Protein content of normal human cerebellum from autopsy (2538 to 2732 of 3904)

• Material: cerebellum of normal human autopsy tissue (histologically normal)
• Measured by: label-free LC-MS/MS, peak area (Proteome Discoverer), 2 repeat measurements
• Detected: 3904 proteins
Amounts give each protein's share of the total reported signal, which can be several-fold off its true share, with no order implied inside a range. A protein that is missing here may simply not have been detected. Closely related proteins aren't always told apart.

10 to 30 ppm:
• ABCA13 (ATP-binding cassette sub-family A member 13) [Q86UQ4]
• ABHD11 (sn-1-specific diacylglycerol lipase ABHD11) [Q8NFV4]
• ABLIM3 (Actin-binding LIM protein 3) [O94929]
• ACOX1 (Peroxisomal acyl-coenzyme A oxidase 1) [Q15067]
• ACTL6B (Actin-like protein 6B) [O94805]
• AJM1 (Apical junction component 1 homolog) [C9J069]
• ALKBH5 (RNA demethylase ALKBH5) [Q6P6C2]
• ARF6 (ADP-ribosylation factor 6) [P62330]
• ARHGDIB (Rho GDP-dissociation inhibitor 2) [P52566]
• ASPM (Abnormal spindle-like microcephaly-associated protein) [Q8IZT6]
• ATE1 (Arginyl-tRNA--protein transferase 1) [O95260]
• BCAS1 (Breast carcinoma-amplified sequence 1) [O75363]
• BCAS3 (BCAS3 microtubule associated cell migration factor) [Q9H6U6]
• BCCIP (BRCA2 and CDKN1A-interacting protein) [Q9P287]
• BCL2L13 (Bcl-2-like protein 13) [Q9BXK5]
• BCR (Breakpoint cluster region protein) [P11274]
• BPNT1 (3'(2'),5'-bisphosphate nucleotidase 1) [O95861]
• C8orf82 (UPF0598 protein C8orf82) [Q6P1X6]
• CALD1 (Caldesmon) [Q05682]
• CC2D1A (Coiled-coil and C2 domain-containing protein 1A) [Q6P1N0]
• CDC5L (Cell division cycle 5-like protein) [Q99459]
• CDH20 (Cadherin-20) [Q9HBT6]
• CDK5RAP3 (CDK5 regulatory subunit-associated protein 3) [Q96JB5]
• CHD4 (Chromodomain-helicase-DNA-binding protein 4) [Q14839]
• CHERP (Calcium homeostasis endoplasmic reticulum protein) [Q8IWX8]
• CNNM2 (Metal transporter CNNM2) [Q9H8M5]
• CNNM4 (Metal transporter CNNM4) [Q6P4Q7]
• CNOT1 (CCR4-NOT transcription complex subunit 1) [A5YKK6]
• CNOT9 (CCR4-NOT transcription complex subunit 9) [Q92600]
• CNPY3 (Protein canopy homolog 3) [Q9BT09]
• CORO7 (Coronin-7) [P57737]
• CPE (Carboxypeptidase E) [P16870]
• CPSF3 (Cleavage and polyadenylation specificity factor subunit 3) [Q9UKF6]
• CPSF6 (Cleavage and polyadenylation specificity factor subunit 6) [Q16630]
• CSTF2 (Cleavage stimulation factor subunit 2) [P33240]
• CUL4B (Cullin-4B) [Q13620]
• DGKG (Diacylglycerol kinase gamma) [P49619]
• DMXL1 (DmX-like protein 1) [Q9Y485]
• DNAJB6 (DnaJ homolog subfamily B member 6) [O75190]
• DPP3 (Dipeptidyl peptidase 3) [Q9NY33]
• DYNLT1 (Dynein light chain Tctex-type 1) [P63172]
• EARS2 (Nondiscriminating glutamyl-tRNA synthetase EARS2, mitochondrial) [Q5JPH6]
• EIF2B3 (Translation initiation factor eIF2B subunit gamma) [Q9NR50]
• ENAH (Protein enabled homolog) [Q8N8S7]
• ETHE1 (Persulfide dioxygenase ETHE1, mitochondrial) [O95571]
• EXOC3 (Exocyst complex component 3) [O60645]
• EXOC5 (Exocyst complex component 5) [O00471]
• FEN1 (Flap endonuclease 1) [P39748]
• FHIT (Bis(5'-adenosyl)-triphosphatase) [P49789]
• FSD1 (Fibronectin type III and SPRY domain-containing protein 1) [Q9BTV5]
• GAR1 (H/ACA ribonucleoprotein complex subunit 1) [Q9NY12]
• GFOD1 (Glucose-fructose oxidoreductase domain-containing protein 1) [Q9NXC2]
• GOLGA8T (Golgin subfamily A member 8T) [H3BQL2]
• GRIA1 (Glutamate receptor 1) [P42261]
• GRK2 (Beta-adrenergic receptor kinase 1) [P25098]
• GRK3 (G protein-coupled receptor kinase 3) [P35626]
• GRM4 (Metabotropic glutamate receptor 4) [Q14833]
• GRPEL1 (GrpE protein homolog 1, mitochondrial) [Q9HAV7]
• GSTT1 (Glutathione S-transferase theta-1) [P30711]
• HECTD3 (E3 ubiquitin-protein ligase HECTD3) [Q5T447]
• HECTD4 (Probable E3 ubiquitin-protein ligase HECTD4) [Q9Y4D8]
• HSD17B8 ((3R)-3-hydroxyacyl-CoA dehydrogenase) [Q92506]
• HTT (Huntingtin) [P42858]
• IBA57 (Iron-sulfur cluster assembly factor IBA57, mitochondrial) [Q5T440]
• IRF2BPL (Probable E3 ubiquitin-protein ligase IRF2BPL) [Q9H1B7]
• KALRN (Kalirin) [O60229]
• KDSR (3-ketodihydrosphingosine reductase) [Q06136]
• L2HGDH (L-2-hydroxyglutarate dehydrogenase, mitochondrial) [Q9H9P8]
• LIMA1 (LIM domain and actin-binding protein 1) [Q9UHB6]
• MARCHF5 (E3 ubiquitin-protein ligase MARCHF5) [Q9NX47]
• MMS19 (MMS19 nucleotide excision repair protein homolog) [Q96T76]
• MPG (DNA-3-methyladenine glycosylase) [P29372]
• MROH1 (Maestro heat-like repeat-containing protein family member 1) [Q8NDA8]
• MTAP (S-methyl-5'-thioadenosine phosphorylase) [Q13126]
• MVD (Diphosphomevalonate decarboxylase) [P53602]
• NARS2 (Asparaginyl-tRNA synthetase) [Q96I59]
• NBEA (Neurobeachin) [Q8NFP9]
• NCK1 (SH2/SH3 adapter protein NCK1) [P16333]
• NEO1 (Neogenin) [Q92859]
• NT5DC2 (5'-nucleotidase domain-containing protein 2) [Q9H857]
• NUP160 (Nuclear pore complex protein Nup160) [Q12769]
• OPALIN (Opalin) [Q96PE5]
• ORM2 (Alpha-1-acid glycoprotein 2) [P19652]
• OSBPL9 (Oxysterol-binding protein-related protein 9) [Q96SU4]
• OXA1L (Mitochondrial inner membrane protein OXA1L) [Q15070]
• PHAX (Phosphorylated adapter RNA export protein) [Q9H814]
• PHF24 (PHD finger protein 24) [Q9UPV7]
• PLS3 (Plastin-3) [P13797]
• PLXNB2 (Plexin-B2) [O15031]
• PPM1F (Protein phosphatase 1F) [P49593]
• PPP3CC (Serine/threonine-protein phosphatase 2B catalytic subunit gamma isoform) [P48454]
• PPP6C (Serine/threonine-protein phosphatase 6 catalytic subunit) [O00743]
• PREX1 (Phosphatidylinositol 3,4,5-trisphosphate-dependent Rac exchanger 1 protein) [Q8TCU6]
• PRMT1 (Protein arginine N-methyltransferase 1) [Q99873]
• PSPH (Phosphoserine phosphatase) [P78330]
• PTGR2 (Prostaglandin reductase 2) [Q8N8N7]
• PTRH2 (Peptidyl-tRNA hydrolase 2, mitochondrial) [Q9Y3E5]
• RABL6 (Rab-like protein 6) [Q3YEC7]
• RALGAPA1 (Ral GTPase-activating protein subunit alpha-1) [Q6GYQ0]
• RAP1GAP (Rap1 GTPase-activating protein 1) [P47736]
• RARS1 (Arginine--tRNA ligase, cytoplasmic) [P54136]
• RBM8A (RNA-binding protein 8A) [Q9Y5S9]
• REEP6 (Receptor expression-enhancing protein 6) [Q96HR9]
• RIC8A (Chaperone Ric-8A) [Q9NPQ8]
• RRM2B (Ribonucleoside-diphosphate reductase subunit M2 B) [Q7LG56]
• S100A16 (Protein S100-A16) [Q96FQ6]
• SCP2 (Sterol carrier protein 2) [P22307]
• SERPINB9 (Serpin B9) [P50453]
• SERPING1 (Plasma protease C1 inhibitor) [P05155]
• SHMT2 (Serine hydroxymethyltransferase, mitochondrial) [P34897]
• SKIC8 (Superkiller complex protein 8) [Q9GZS3]
• SLC25A23 (Mitochondrial adenyl nucleotide antiporter SLC25A23) [Q9BV35]
• SLC25A40 (Mitochondrial glutathione transporter SLC25A40) [Q8TBP6]
• SLC27A1 (Long-chain fatty acid transport protein 1) [Q6PCB7]
• SLC32A1 (Vesicular inhibitory amino acid transporter) [Q9H598]
• SMARCA4 (SWI/SNF-related matrix-associated actin-dependent regulator of chromatin subfamily A member 4) [P51532]
• SMS (Spermine synthase) [P52788]
• SNAP29 (Synaptosomal-associated protein 29) [O95721]
• SNRPGP15 (Putative small nuclear ribonucleoprotein G-like protein 15) [A8MWD9]
• SPRYD4 (SPRY domain-containing protein 4) [Q8WW59]
• TBK1 (Serine/threonine-protein kinase TBK1) [Q9UHD2]
• TDRKH (Tudor and KH domain-containing protein) [Q9Y2W6]
• TMEM126A (Transmembrane protein 126A) [Q9H061]
• TRAF3 (TNF receptor-associated factor 3) [Q13114]
• TSNAX (Translin-associated protein X) [Q99598]
• TUBG1 (Tubulin gamma-1 chain) [P23258]
• UBASH3A (Ubiquitin-associated and SH3 domain-containing protein A) [P57075]
• UBE2Z (Ubiquitin-conjugating enzyme E2 Z) [Q9H832]
• UBR1 (E3 ubiquitin-protein ligase UBR1) [Q8IWV7]
• VKORC1L1 (Vitamin K epoxide reductase complex subunit 1-like protein 1) [Q8N0U8]
• VPS13A (Intermembrane lipid transfer protein VPS13A) [Q96RL7]
• VPS25 (Vacuolar protein-sorting-associated protein 25) [Q9BRG1]
• VPS26A (Vacuolar protein sorting-associated protein 26A) [O75436]
• WBP2 (WW domain-binding protein 2) [Q969T9]
• WDR44 (WD repeat-containing protein 44) [Q5JSH3]
• ZFR (Zinc finger RNA-binding protein) [Q96KR1]
• ZYG11B (Protein zyg-11 homolog B) [Q9C0D3]

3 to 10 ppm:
• ABCF1 (ATP-binding cassette sub-family F member 1) [Q8NE71]
• ABR (Active breakpoint cluster region-related protein) [Q12979]
• APOL2 (Apolipoprotein L2) [Q9BQE5]
• ARHGEF10L (Rho guanine nucleotide exchange factor 10-like protein) [Q9HCE6]
• ATG7 (Ubiquitin-like modifier-activating enzyme ATG7) [O95352]
• C2CD5 (C2 domain-containing protein 5) [Q86YS7]
• CACNA1A (Voltage-dependent P/Q-type calcium channel subunit alpha-1A) [O00555]
• CCDC136 (Coiled-coil domain-containing protein 136) [Q96JN2]
• COPB1 (Coatomer subunit beta) [P53618]
• CTNNA3 (Catenin alpha-3) [Q9UI47]
• CUL4A (Cullin-4A) [Q13619]
• CYTH2 (Cytohesin-2) [Q99418]
• DCAF7 (DDB1- and CUL4-associated factor 7) [P61962]
• DDI2 (Protein DDI1 homolog 2) [Q5TDH0]
• DDX42 (ATP-dependent RNA helicase DDX42) [Q86XP3]
• EEF1E1 (Eukaryotic translation elongation factor 1 epsilon-1) [O43324]
• EFNB2 (Ephrin-B2) [P52799]
• EIF3J (Eukaryotic translation initiation factor 3 subunit J) [O75822]
• EXOC4 (Exocyst complex component 4) [Q96A65]
• FAM120A (Constitutive coactivator of PPAR-gamma-like protein 1) [Q9NZB2]
• GABARAP (Gamma-aminobutyric acid receptor-associated protein) [O95166]
• GFM1 (Elongation factor G, mitochondrial) [Q96RP9]
• GNG12 (Guanine nucleotide-binding protein G(I)/G(S)/G(O) subunit gamma-12) [Q9UBI6]
• GSTT2B (Glutathione S-transferase theta-2B) [P0CG30]
• HNRNPLL (Heterogeneous nuclear ribonucleoprotein L-like) [Q8WVV9]
• HOOK2 (Protein Hook homolog 2) [Q96ED9]
• HSDL1 (Inactive hydroxysteroid dehydrogenase-like protein 1) [Q3SXM5]
• LGI4 (Leucine-rich repeat LGI family member 4) [Q8N135]
• MAP2K6 (Dual specificity mitogen-activated protein kinase kinase 6) [P52564]
• MAP7D1 (MAP7 domain-containing protein 1) [Q3KQU3]
• MOB1B (MOB kinase activator 1B) [Q7L9L4]
• MON2 (Protein MON2 homolog) [Q7Z3U7]
• MPDU1 (Mannose-P-dolichol utilization defect 1 protein) [O75352]
• NASP (Nuclear autoantigenic sperm protein) [P49321]
• NUCB1 (Nucleobindin-1) [Q02818]
• P2RX2 (P2X purinoceptor 2) [Q9UBL9]
• PGM3 (Phosphoacetylglucosamine mutase) [O95394]
• PIP5K1C (Phosphatidylinositol 4-phosphate 5-kinase type-1 gamma) [O60331]
• PLIN3 (Perilipin-3) [O60664]
• POFUT1 (GDP-fucose protein O-fucosyltransferase 1) [Q9H488]
• POR (NADPH--cytochrome P450 reductase) [P16435]
• PPP6R2 (Serine/threonine-protein phosphatase 6 regulatory subunit 2) [O75170]
• PRPF6 (Pre-mRNA-processing factor 6) [O94906]
• PSMD10 (26S proteasome non-ATPase regulatory subunit 10) [O75832]
• RABL3 (Rab-like protein 3) [Q5HYI8]
• RSU1 (Ras suppressor protein 1) [Q15404]
• SERPINB6 (Serpin B6) [P35237]
• SLC27A4 (Long-chain fatty acid transport protein 4) [Q6P1M0]
• SMIM13 (Small integral membrane protein 13) [P0DJ93]
• SRP72 (Signal recognition particle subunit SRP72) [O76094]
• SUPT16H (FACT complex subunit SPT16) [Q9Y5B9]
• SUPV3L1 (ATP-dependent RNA helicase SUPV3L1, mitochondrial) [Q8IYB8]
• TMED9 (Transmembrane emp24 domain-containing protein 9) [Q9BVK6]
• TMX2 (Thioredoxin-related transmembrane protein 2) [Q9Y320]
• TMX3 (Protein disulfide-isomerase TMX3) [Q96JJ7]
• TTC9C (Tetratricopeptide repeat protein 9C) [Q8N5M4]
• UFL1 (E3 UFM1-protein ligase 1) [O94874]
• VPS16 (Vacuolar protein sorting-associated protein 16 homolog) [Q9H269]